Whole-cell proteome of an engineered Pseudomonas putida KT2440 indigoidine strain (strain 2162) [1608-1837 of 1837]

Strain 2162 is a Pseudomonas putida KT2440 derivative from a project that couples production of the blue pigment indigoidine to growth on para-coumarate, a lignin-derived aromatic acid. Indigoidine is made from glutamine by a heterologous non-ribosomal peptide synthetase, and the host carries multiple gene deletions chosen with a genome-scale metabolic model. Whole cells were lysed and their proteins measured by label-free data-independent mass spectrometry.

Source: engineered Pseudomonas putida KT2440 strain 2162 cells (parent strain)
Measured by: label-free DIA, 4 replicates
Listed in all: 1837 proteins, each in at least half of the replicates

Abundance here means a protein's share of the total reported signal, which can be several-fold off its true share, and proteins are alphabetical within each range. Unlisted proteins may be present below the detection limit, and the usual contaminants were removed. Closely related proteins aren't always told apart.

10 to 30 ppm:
aroE Shikimate dehydrogenase (NADP(+))
aruF Arginine N-succinyltransferase
atpB ATP synthase subunit a
ccmF Cytochrome c-type biogenesis protein CcmF
cobQ Cobyric acid synthase
creA CreA protein
cumA Multicopper oxidase
dapE Succinyl-diaminopimelate desuccinylase
dnaG DNA primase
dppF Dipeptide ABC transporter, ATP-binding protein
emrA Multidrug efflux MFS membrane fusion protein
envZ Histidine kinase
flhF Flagellar biosynthetic protein FlhF
folC Folylpolyglutamate synthetase
gcdH Glutaryl-CoA dehydrogenase
hutU Urocanate hydratase
ispF 2-C-methyl-D-erythritol 2,4-cyclodiphosphate synthase
lolE Lipoprotein releasing system, permease protein
mltB Membrane-bound lytic murein transglycosylase B
moeA Molybdopterin biosynthesis MoeA protein
nlpD Lipoprotein NlpD
ntrC Two-component response regulator NtrC
PP_0058 1-acyl-sn-glycerol-3-phosphate acyltransferase, putative
PP_0142 ABC transporter, permease protein, putative
PP_0196 ABC transporter, ATP-binding protein, putative
PP_0259 Hydrolase, haloacid dehalogenase-like family
PP_0262 Thioesterase putative domain-containing protein
PP_0551 MORN domain protein
PP_0628 DUF1780 domain-containing protein
PP_0707 Membrane protein, putative
PP_0737 Lipid A deacylase
PP_0749 Uncharacterized protein
PP_0771 Transcriptional regulator, PemK family
PP_1015 Sugar ABC transporter, periplasmic sugar-binding protein
PP_1026 Peptidase, M23/M37 family
PP_1058 peptidoglycan glycosyltransferase
PP_1142 DUF2288 domain-containing protein
PP_1146 Lipoprotein
PP_1272 Multidrug efflux MFS membrane fusion protein, putative
PP_1349 Corrinoid adenosyltransferase
PP_1459 CBS domain protein
PP_1504 Pilin assembly protein
PP_1695 Sodium-solute symporter/sensory box histidine kinase/response regulator, putative
PP_1775 Metallo-beta-lactamase family protein
PP_1832 1,2-dihydroxy-3-keto-5-methylthiopentene dioxygenase
PP_1892 Dehydrogenase
PP_1968 Transcriptional regulator, TetR family
PP_2016 DUF2797 domain-containing protein
PP_2102 Deoxyguanosinetriphosphate triphosphohydrolase, putative
PP_2144 Transcriptional regulator, TetR family
PP_2165 Response regulator
PP_2230 Multicomponent potassium-proton antiporter, subunit A/B, putative
PP_2258 Sensory box protein
PP_2277 Uncharacterized protein
PP_2305 PNPLA domain-containing protein
PP_2325 2-dehydropantoate 2-reductase
PP_2330 ATP-grasp domain-containing protein
PP_2432 Oxygen-insensitive NAD(P)H nitroreductase
PP_2447 Peptidase C39 family protein
PP_2448 Gamma-glutamylputrescine oxidase
PP_2501 Phage integrase, putative
PP_2564 Quercetin 2,3-dioxygenase
PP_2908 Transcriptional regulator, putative
PP_3087 Excinuclease ABC, A subunit, putative
PP_3122 CoA-transferase, subunit A, putative
PP_3130 Uncharacterized protein
PP_3131 O-antigen ligase-related domain-containing protein
PP_3361 Aminotransferase, class III
PP_3364 Response regulator
PP_3567 Transcriptional regulator, LysR family
PP_3639 Alkyl hydroperoxide reductase AhpD
PP_3691 DNA helicase-related protein
PP_3699 Uncharacterized protein
PP_3834 non-specific serine/threonine protein kinase
PP_3896 Transcriptional regulator, Cro/CI family
PP_3923 Phosphoglycerate mutase family protein
PP_3989 DNA-cytosine methyltransferase
PP_4163 DUF4892 domain-containing protein
PP_4249 KANL3/Tex30 alpha/beta hydrolase-like domain-containing protein
PP_4306 S-adenosylmethionine-dependent methyltransferase domain-containing protein
PP_4399 Glutamine synthetase, putative
PP_4467 Transcriptional regulator, LysR family
PP_4503 DNA-binding response regulator
PP_4533 Mechanosensing system component YbdG
PP_4582 Uncharacterized protein
PP_4589 D-isomer specific 2-hydroxyacid dehydrogenase family protein
PP_4594 Cystathionine gamma-synthase, putative
PP_4681 YqcC-like domain-containing protein
PP_4748 Amino acid ABC transporter, periplasmic amino acid-binding protein
PP_4932 D-arabinose 1-dehydrogenase
PP_4941 Uncharacterized protein
PP_4942 GNAT family N-acetyltransferase
PP_4959 Sensory box protein/response regulator
PP_4985 Ribosomal RNA small subunit methyltransferase E
PP_4988 Type IV pili sensor histidine kinase/response regulator, PilL/ChpA fusion protein
PP_4996 Putative pre-16S rRNA nuclease
PP_5034 Uncharacterized 21.2 kDa protein in hutC 3'region
PP_5057 Peptidase, M23/M37 family
PP_5126 HDOD domain-containing protein
PP_5164 Penicillin amidase family protein
PP_5175 HlyD family secretion protein
pstB2 Phosphate import ATP-binding protein PstB 2
purN Phosphoribosylglycinamide formyltransferase
queC 7-cyano-7-deazaguanine synthase
rlmJ Ribosomal RNA large subunit methyltransferase J
rmlC dTDP-4-dehydrorhamnose 3,5-epimerase
rnd Ribonuclease D
rnt Ribonuclease T
sbcB Exodeoxyribonuclease I
sbcD Exonuclease SbcD
sspB Stringent starvation protein B
tauA Taurine ABC transporter, periplasmic taurine-binding protein
thiI tRNA sulfurtransferase
thyA Thymidylate synthase
uhpA DNA-binding response regulator UhpA
uvrC UvrABC system protein C
zwf-1 Glucose-6-phosphate 1-dehydrogenase

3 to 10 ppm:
arsC-1 Arsenate reductase
bdhA 3-hydroxybutyrate dehydrogenase
cadA-2 Cadmium translocating P-type ATPase
clpS ATP-dependent Clp protease adapter protein ClpS
cobL Precorrin-6Y C5,15-methyltransferase (Decarboxylating)
dusA tRNA-dihydrouridine(20/20a) synthase
folA Dihydrofolate reductase
fruK Phosphofructokinase
galE UDP-glucose-4-epimerase
glcG GlcG protein
hemK Release factor glutamine methyltransferase
hglS 2-oxoadipate dioxygenase/decarboxylase
kdpD Histidine kinase
lexA1 LexA repressor 1
maf-2 7-methyl-GTP pyrophosphatase
mdh Probable malate dehydrogenase
nfxB Transcriptional regulator NfxB
phaN Phenylacetic acid degradation transcriptional repressor
phoB DNA-binding response regulator PhoB
potI Putrescine ABC transporter, permease protein
PP_0154 Acetyl-CoA hydrolase/transferase family protein
PP_0159 CAIB/BAIF family protein
PP_0176 Efflux transporter, permease protein, putative
PP_0221 ABC transporter, periplasmic binding protein, putative
PP_0345 Heptose kinase WapP, putative
PP_0408 Hydrolase or acyltransferase
PP_0423 BPL/LPL catalytic domain-containing protein
PP_0425 OsmC family protein
PP_0521 Uncharacterized protein
PP_0613 Amidase family protein
PP_0695 Uncharacterized protein
PP_0696 Energy transducer TonB
PP_0887 Histidine kinase
PP_0921 Transcriptional regulator, ArsR family
PP_1204 Lipoprotein, putative
PP_1270 Transcriptional regulator, LysR family
PP_1273 Multidrug efflux MFS outer membrane protein, putative
PP_1491 CheW domain protein
PP_1585 Antidote protein, putative
PP_1899 ExbD/TolR family protein
PP_2019 Membrane protein, putative
PP_2021 L-alpha-hydroxyglutaric acid gamma-lactonase
PP_2054 Transcriptional regulator, LysR family
PP_2227 Multicomponent potassium-proton antiporter, subunit E, putative
PP_2228 Multicomponent potassium-proton antiporter, subunit D, putative
PP_2317 ABC transporter, ATP-binding protein, putative
PP_2352 Cell division protein ZapE
PP_2525 ATPase AAA-type core domain-containing protein
PP_2656 Phosphate-binding protein PstS
PP_3125 Transcriptional regulator, Cro/CI family
PP_3138 VirK domain protein
PP_3289 Acetyltransferase, GNAT family
PP_3290 Universal stress protein family
PP_3367 Serine aminopeptidase S33 domain-containing protein
PP_3554 Acyl-CoA dehydrogenase family protein
PP_3593 Amino acid ABC transporter, periplasmic amino acid-binding protein
PP_3621 Isoquinoline 1-oxidoreductase, alpha subunit, putative
PP_3758 Response regulator/sensor histidine kinase
PP_3806 Hydrolase, isochorismatase family
PP_3997 Glycosyl transferase, putative
PP_4013 MutT/nudix family protein
PP_4054 DUF2934 domain-containing protein
PP_4114 ATP-binding protein
PP_4151 Excisionase domain protein
PP_4173 Histidine kinase
PP_4554 Activator of Hsp90 ATPase homologue 1/2-like C-terminal domain-containing protein
PP_4563 S1 motif domain-containing protein
PP_4574 VWA domain-containing protein
PP_5006 Transcriptional regulator, TetR family
PP_5008 Polyhydroxyalkanoate granule-associated protein GA1
PP_5022 Amino acid ABC transporter, ATP-binding protein
PP_5067 Potassium efflux system protein KefA, putative
PP_5147 Hydrolase, haloacid dehalogenase-like family
PP_5259 Transcriptional regulator, LysR family
PP_5312 SCP2 domain-containing protein
PP_5337 Transcriptional regulator, LysR family
PP_5390 DUF2933 domain-containing protein
pssA-1 CDP-diacylglycerol--serine O-phosphatidyltransferase
queF NADPH-dependent 7-cyano-7-deazaguanine reductase
recB RecBCD enzyme subunit RecB
recD RecBCD enzyme subunit RecD
recR Recombination protein RecR
uppS Ditrans,polycis-undecaprenyl-diphosphate synthase ((2E,6E)-farnesyl-diphosphate specific)
wbpV UDP-sugar epimerase
ybeY Endoribonuclease YbeY

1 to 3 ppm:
aat Leucyl/phenylalanyl-tRNA--protein transferase
bioC Malonyl-[acyl-carrier protein] O-methyltransferase
cobC Cobalamin biosynthesis protein CobC
glyA1 Serine hydroxymethyltransferase 1
PP_0030 Histidine kinase
PP_0134 BON domain-containing protein
PP_0694 Chromosome partitioning protein
PP_0797 DUF2383 domain-containing protein
PP_0983 LPS export ABC transporter permease LptG
PP_1806 Arabinose 5-phosphate isomerase
PP_2739 Sensory box protein, putative
PP_2945 Sensor histidine kinase/response regulator
PP_3033 Pyocin R2_PP, transcriptional repressor, CI/C2 family
PP_3081 YbhB/YbcL family Raf kinase inhibitor-like protein
PP_3097 Type VI secretion system baseplate subunit TssF
PP_3445 DUF1173 domain-containing protein
PP_3507 CobN protein, putative
PP_4032 Outer membrane lipoprotein Blc, putative
PP_4863 Branched-chain amino acid ABC transporter, ATP-binding protein
rhlB ATP-dependent RNA helicase RhlB
vanA Vanillate demethylase A
wspC Probable biofilm formation methyltransferase WspC
xre Antitoxin Xre
ydiU Protein nucleotidyltransferase YdiU

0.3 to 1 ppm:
PP_1454 Anhydrase, family 3 protein
PP_2002 Oxidoreductase, short chain dehydrogenase/reductase family
PP_4888 Methyl-accepting chemotaxis transducer, putative
recC RecBCD enzyme subunit RecC